# Homo sapiens N-alpha-acetyltransferase 25, NatB auxiliary subunit (NAA25) [Q14CX7] (entries 1 to 212 of 638)

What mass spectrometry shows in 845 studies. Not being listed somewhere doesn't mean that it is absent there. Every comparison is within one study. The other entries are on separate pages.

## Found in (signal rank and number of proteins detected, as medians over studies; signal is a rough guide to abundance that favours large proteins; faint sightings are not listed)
  NCI-H929 cells | no. 690 of 8500 (1 study)
  JJN-3 cells | no. 730 of 8400 (1 study)
  cervical squamous cell carcinoma cells | no. 730 of 6300 (1 study)
  prostate tumor orthograft (Homo sapiens with Mus musculus) | no. 510 of 3000 (1 study)
  A549 cells (Homo sapiens with Simian adenovirus Y25 with Severe acute respiratory syndrome coronavirus 2) | no. 840 of 6400 (1 study)
  OCI-Ly1 cells | no. 980 of 7900 (1 study)
  GP2d cells | no. 870 of 6200 (1 study)
  MCF7 and T47D cells | no. 970 of 7400 (1 study)
  HCCLM3 cells | no. 890 of 5800 (1 study)
  H441 cells | no. 1000 of 7700 (2 studies, 820 to 1300)
  HFFF2 cells (Homo sapiens with Human betaherpesvirus 5) | no. 1000 of 6800 (1 study)
  LM2 cells | no. 1100 of 7400 (1 study)
  OECM-1 cells | no. 1100 of 6700 (1 study)
  osteosarcoma cells | no. 1100 of 7100 (1 study)
  SK-BR-3 cells | no. 1000 of 5600 (1 study)
  urothelial tumoroids | no. 830 of 3800 (1 study)
  A549-hACE2 cells (Homo sapiens with Severe acute respiratory syndrome coronavirus 2) | no. 1100 of 6700 (1 study)
  GSC456 glioblastoma stem cells | no. 1200 of 7000 (1 study)
  A549-hACE2 cells | no. 1100 of 6700 (1 study)
  D283 Med cells | no. 1400 of 9600 (1 study)
  SNU-C5 cells (Homo sapiens with Escherichia coli) | no. 1300 of 9100 (1 study)
  T-REx-293 cells | no. 1200 of 7100 (2 studies, 870 to 1500)
  MRC-5 cells (Homo sapiens with Simian adenovirus Y25 with Severe acute respiratory syndrome coronavirus 2) | no. 1100 of 5900 (1 study)
  NCI-H1568 cells | no. 1200 of 7200 (1 study)
  SaOS-2 cells | no. 1200 of 7000 (1 study)
  KM12L4a cells | no. 1100 of 5600 (1 study)
  giant cell tumor of bone cells | no. 1200 of 7000 (1 study)
  HEK293 Flp-In cells | no. 1400 of 8400 (1 study)
  PSN1 cells | no. 1400 of 8900 (1 study)
  SK-MEL-28 cells | no. 1600 of 11000 (1 study)
  MDA-MB-231-LM2 cells | no. 1100 of 5600 (1 study)
  KM12 cells | no. 1100 of 5500 (2 studies, 1000 to 1200)
  AsPC-1 cells | no. 1100 of 5300 (2 studies)
  SNU-C5 cells | no. 1400 of 8000 (1 study)
  H1299 cells | no. 1300 of 7300 (3 studies, 910 to 1800)
  HL-60 cells | no. 1100 of 5500 (4 studies, 870 to 2700)
  A673 cells | no. 1200 of 5900 (2 studies, 760 to 1700)
  A549 cells (Homo sapiens with Influenza B virus) | no. 1200 of 5300 (1 study)
  COR-L24 cells | no. 1500 of 8500 (1 study)
  NALM-6 cells | no. 1500 of 8100 (1 study)
  pluripotent stem cells | no. 1200 of 5600 (1 study)
  A-498 cells | no. 1400 of 7400 (1 study)
  fibroblasts (Homo sapiens with human cytomegalovirus) | no. 1400 of 6600 (1 study)
  low-grade serous ovarian cancer cells | no. 980 of 3400 (1 study)
  VCaP cells | no. 1300 of 6300 (2 studies, 1000 to 1600)
  trophectoderm-like cells | no. 1600 of 8600 (1 study)
  K029A cells | no. 1400 of 6600 (1 study)
  LS180 cells | no. 1800 of 11000 (1 study)
  cardiac organoids | no. 1200 of 5000 (2 studies, 360 to 2100)
  MNT-1 cells | no. 1300 of 5800 (2 studies, 960 to 1700)
  mesangial cells | no. 1500 of 6800 (1 study)
  SNU-423 cells | no. 1400 of 6600 (1 study)
  KCNR cells | no. 1700 of 8700 (1 study)
  KM12SM cells | no. 1500 of 6700 (1 study)
  KM12C cells | no. 1500 of 6800 (1 study)
  Flp-In 293 cells | no. 1600 of 7700 (1 study)
  Huh7 cells (Homo sapiens with MERS coronavirus) | no. 1500 of 6900 (1 study)
  osteoblasts | no. 1500 of 7100 (1 study)
  A549 cells (Homo sapiens with Severe acute respiratory syndrome coronavirus 2) | no. 1200 of 4500 (3 studies, 960 to 2700)
  cultured breast cell line | no. 1500 of 6900 (1 study)
  NB1 cells | no. 1700 of 8300 (2 studies, 1000 to 2400)
  mammary epithelial and breast cancer cell lines | no. 1200 of 4300 (1 study)
  kidney tubular epithelial cells | no. 1800 of 9200 (1 study)
  glioma stem cells | no. 1600 of 7000 (3 studies, 830 to 1700)
  BE(2)-C cells | no. 1400 of 5400 (2 studies, 860 to 1900)
  1BR3-hTERT cells | no. 1600 of 7400 (1 study)
  pericytes | no. 1500 of 6500 (1 study)
  HCT-15 cells | no. 1400 of 5400 (1 study)
  MRC-5 cells | no. 1300 of 4700 (2 studies, 1200 to 1400)
  UPMD2 cells | no. 1100 of 3200 (1 study)
  MEL202 R625G-DEG cells | no. 1700 of 7900 (1 study)
  cultured cancer cells | no. 1800 of 8300 (1 study)
  HFE145 cells | no. 940 of 2400 (1 study)
  ovarian clear cell carcinoma cells | no. 1500 of 6100 (1 study)
  BT-474 cells | no. 1500 of 5800 (4 studies, 970 to 1900)
  Mast97 cells | no. 1800 of 8700 (1 study)
  AML cells | no. 1500 of 5700 (3 studies, 920 to 2600)
  MAST109 cells | no. 1800 of 8700 (1 study)
  embryonic stem cells | no. 1700 of 7200 (5 studies, 1000 to 2100)
  tumor pericytes | no. 1500 of 5600 (1 study)
  urothelial tumor cells | no. 1200 of 3700 (1 study)
  Hep3B2.1-7 cells | no. 1600 of 6600 (1 study)
  DU145 cells | no. 1600 of 6200 (2 studies, 1400 to 1700)
  A549 cells (Homo sapiens with Human adenovirus C serotype 5) | no. 1500 of 5600 (1 study)
  Ewing sarcoma xenograft tumors (Homo sapiens with Mus musculus) | no. 1500 of 5600 (1 study)
  placenta barrier model | no. 1700 of 7000 (1 study)
  A549 cells | no. 1600 of 6400 (25 studies, middle half 1400 to 1900)
  SKOV3-IP1 cells | no. 1600 of 6300 (1 study)
  RC-K8 cells | no. 1800 of 7800 (1 study)
  HFFF2 cells | no. 1700 of 6700 (1 study)
  U-87 MG cells | no. 1500 of 5200 (4 studies, 460 to 1900)
  HAP1 cells | no. 1700 of 7100 (11 studies, middle half 1600 to 1900)
  CHME3 cells | no. 1300 of 3800 (1 study)
  colorectal cancer organoids | no. 1600 of 6200 (3 studies, 1100 to 2000)
  A549 cells (Homo sapiens with Influenza A virus) | no. 1700 of 7100 (4 studies, 1400 to 2200)
  bone marrow mesenchymal stem cells | no. 1500 of 5500 (2 studies, 1200 to 1800)
  SCaBER cells | no. 1500 of 5400 (1 study)
  Huh7 cells (Homo sapiens with SARS coronavirus) | no. 1700 of 6500 (1 study)
  HFFF-TERT fibroblasts (Homo sapiens with Human betaherpesvirus 5) | no. 1800 of 7000 (2 studies, 1200 to 2300)
  pericytes (Homo sapiens with Human immunodeficiency virus 1 with Severe acute respiratory syndrome coronavirus 2) | no. 1700 of 6500 (1 study)
  induced pluripotent stem cells | no. 1800 of 7700 (15 studies, middle half 1600 to 2000)
  TT cells | no. 1900 of 8100 (1 study)
  Merkel cell carcinoma xenograft tumor (Homo sapiens with Mus musculus) | no. 2200 of 11000 (1 study)
  UPMM3 cells | no. 1200 of 3200 (1 study)
  HD-MB03 cells | no. 1400 of 4300 (2 studies, 1200 to 1600)
  cancer cell lines | no. 1800 of 6900 (2 studies, 1700 to 1800)
  cholangiocytes | no. 1800 of 7500 (1 study)
  BT-549 cells | no. 1800 of 7000 (3 studies, 1700 to 1900)
  H4 cells | no. 1500 of 5100 (1 study)
  OE33 cells | no. 1400 of 4600 (2 studies, 1100 to 1800)
  Panc 10.05 cells | no. 1600 of 5500 (1 study)
  PC-3 cells | no. 1600 of 5800 (10 studies, middle half 1400 to 1800)
  Ramos cells | no. 1600 of 5500 (4 studies, 1200 to 2400)
  KBM-7 cells | no. 1900 of 7500 (1 study)
  U1 cells (Homo sapiens with Human immunodeficiency virus 1) | no. 1700 of 6400 (1 study)
  NCI-H23 cells | no. 1600 of 5400 (2 studies, 1500 to 1700)
  H1792 cells | no. 1200 of 2900 (1 study)
  HEK293T cells (Homo sapiens with Severe acute respiratory syndrome coronavirus 2) | no. 1600 of 5200 (1 study)
  iPSC-derived neuronal cells | no. 1900 of 7600 (1 study)
  HMy2.C1R cells | no. 1900 of 7700 (1 study)
  K562 cells | no. 1700 of 6100 (21 studies, middle half 1300 to 2100)
  BJ fibroblasts | no. 1100 of 2500 (1 study)
  SW1463 cells | no. 2000 of 8600 (1 study)
  PC-3 and PC-3M cells | no. 1100 of 2600 (1 study)
  lymphoma cell lines | no. 2100 of 9100 (1 study)
  MDA-MB-231 cells | no. 1600 of 4900 (31 studies, middle half 1200 to 2000)
  A2780 cells | no. 1900 of 7300 (3 studies, 1600 to 2100)
  TIG-3 cells | no. 1800 of 6700 (1 study)
  prostate cancer cells | no. 2200 of 9600 (1 study)
  HEK293 cells | no. 1700 of 6000 (45 studies, middle half 1300 to 2200)
  HCT116 cells | no. 1700 of 5400 (31 studies, middle half 1500 to 2100)
  WaGa cells (Homo sapiens with Merkel cell polyomavirus) | no. 1500 of 4200 (1 study)
  SW480 and SW620 cells | no. 1400 of 3700 (1 study)
  NIH:OVCAR-3 cells | no. 1600 of 4900 (1 study)
  LS1034 cells | no. 2000 of 7900 (1 study)
  pericytes (Homo sapiens with Severe acute respiratory syndrome coronavirus 2) | no. 1900 of 6500 (1 study)
  1321N1 cells | no. 2400 of 11000 (1 study)
  QBI-293 cells | no. 1900 of 7000 (1 study)
  UT-7 cells | no. 1800 of 5900 (1 study)
  umbilical vein endothelial cells | no. 1700 of 5600 (4 studies, 1300 to 2500)
  MIA PaCa-2 cells | no. 1800 of 6100 (8 studies, middle half 1600 to 2600)
  iPSC-derived retinal pigment epithelium | no. 2000 of 7600 (1 study)
  MDA-MB-468 cells | no. 1800 of 6200 (4 studies, 1600 to 2100)
  LNCaP AI cells | no. 1900 of 6700 (1 study)
  SW620 cells | no. 2000 of 6800 (3 studies, 1700 to 2200)
  T47D cells | no. 1800 of 5600 (5 studies, 1000 to 2000)
  RKO cells | no. 1700 of 5200 (9 studies, middle half 1400 to 2000)
  SCC13 cells | no. 1600 of 4400 (1 study)
  HPAF-II cells | no. 1700 of 4900 (1 study)
  UPMM2 cells | no. 1300 of 3000 (1 study)
  organotypic epidermis | no. 2000 of 6700 (1 study)
  U937 cells | no. 1800 of 5400 (6 studies, 960 to 3100)
  HEK293T cells | no. 1800 of 5400 (43 studies, middle half 1400 to 2000)
  SUM159PT cells | no. 1800 of 5600 (5 studies, 1100 to 3200)
  NCI-H660 cells | no. 2400 of 9500 (1 study)
  SH-SY5Y cells | no. 2100 of 7500 (12 studies, middle half 2000 to 2800)
  HFFF-TERT fibroblasts | no. 2000 of 6900 (2 studies, 1700 to 2300)
  MCF7-TR cells | no. 1400 of 3100 (1 study)
  H4 neuroglioma cells | no. 1400 of 3500 (1 study)
  SW480 cells | no. 2000 of 6900 (7 studies, 1200 to 3900)
  hTERT RPE-1 cells | no. 2100 of 7100 (3 studies, 1300 to 2500)
  GAMG cells | no. 2000 of 7000 (2 studies, 2000 to 2100)
  HEK293A cells | no. 1600 of 4400 (1 study)
  BLM cells | no. 2200 of 7700 (1 study)
  22Rv1 cells | no. 1800 of 5200 (7 studies, 1500 to 2900)
  OVCAR-8 cells | no. 2000 of 6300 (2 studies, 1300 to 2600)
  MKL-1 cells (Homo sapiens with Merkel cell polyomavirus) | no. 1600 of 3900 (1 study)
  LM3 cells | no. 1800 of 5300 (1 study)
  Huh1 cells | no. 1900 of 5900 (2 studies, 1000 to 2800)
  RD cells | no. 2200 of 7700 (2 studies, 1900 to 2500)
  HFFF-TERT fibroblasts (Homo sapiens with Vaccinia virus) | no. 2100 of 6900 (2 studies, 1700 to 2400)
  PNT1A cells | no. 1800 of 5300 (1 study)
  MM6 cells | no. 1900 of 5900 (1 study)
  HPAC cells | no. 2000 of 6100 (1 study)
  JeKo-1 cells | no. 1900 of 5500 (1 study)
  MOLT-4 cells | no. 1900 of 5600 (2 studies)
  HT-29 cells | no. 2300 of 8300 (4 studies, 1600 to 2700)
  SW1990 cells | no. 2100 of 7000 (1 study)
  C-28/I2 cells | no. 1600 of 3800 (1 study)
  mammary xenograft tumor (Homo sapiens with Mus musculus) | no. 2300 of 8100 (1 study)
  imBMEP-A cells | no. 1500 of 3500 (1 study)
  Flp-In T-REx 293 cells | no. 2400 of 8300 (1 study)
  Ishikawa cells | no. 1900 of 5400 (2 studies, 1300 to 2500)
  LX-2 cells | no. 2200 of 7300 (2 studies, 2000 to 2400)
  cancer-associated fibroblasts | no. 2100 of 6700 (2 studies, 1900 to 2300)
  TEX cells | no. 2100 of 6800 (1 study)
  UM-UC-3 cells | no. 1700 of 4100 (2 studies, 1600 to 1800)
  SU.86.86 cells | no. 2300 of 7900 (1 study)
  A549-ACE2 cells | no. 2000 of 5700 (3 studies, 1500 to 3200)
  MCF10A cells | no. 2200 of 6800 (6 studies, 1100 to 4000)
  A375 cells | no. 2000 of 5900 (12 studies, middle half 1900 to 2400)
  SNU-387 cells | no. 2100 of 6300 (2 studies, 670 to 3500)
  SK-N-BE(2)-C cells | no. 1800 of 4700 (1 study)
  SK-N-BE(2) cells | no. 2100 of 6600 (2 studies, 2100 to 2200)
  HEL92.1.7 cells | no. 2000 of 5800 (1 study)
  OE19 cells | no. 1500 of 3200 (1 study)
  colon organoids | no. 2000 of 5400 (2 studies, 1400 to 2500)
  H9 embryonic stem cells | no. 1800 of 4600 (1 study)
  HT-1080 cells | no. 2200 of 6600 (4 studies, 1800 to 2900)
  Panc-1 cells | no. 2200 of 6600 (5 studies, 1900 to 2500)
  A549-ACE2 cells (Homo sapiens with Severe acute respiratory syndrome coronavirus 2) | no. 2000 of 5700 (3 studies, 1400 to 3200)
  melanoma | no. 2300 of 7400 (2 studies, 2100 to 2500)
  SiHa cells (Homo sapiens with Human papillomavirus type 16) | no. 1700 of 3900 (1 study)
  SET-2 cells | no. 2100 of 5900 (1 study)
  iPSC-derived neurons | no. 2200 of 6900 (5 studies, 1800 to 4600)
  epidermis | no. 1200 of 1900 (1 study)
  BJ-5ta cells | no. 2200 of 6400 (1 study)
  iPS cells | no. 1700 of 3800 (4 studies, 1400 to 2000)
  SEM cells | no. 2500 of 8100 (1 study)
  naive pluripotent stem cells | no. 1800 of 4300 (1 study)
  SK-MEL-147 cells | no. 2500 of 8000 (1 study)
  293T cells | no. 2000 of 5400 (2 studies, 1400 to 2700)